Cavia porcellus PC – Pyruvate carboxylase

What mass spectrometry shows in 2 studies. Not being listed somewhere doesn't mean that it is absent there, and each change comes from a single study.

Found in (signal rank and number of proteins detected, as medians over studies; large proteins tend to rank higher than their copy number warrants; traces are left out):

- choroid | no. 170 of 6700 (1 study)
- retina | no. 420 of 6600 (1 study)
- sclera | no. 520 of 6100 (1 study)
- cochlea | no. 310 of 1300 (1 study)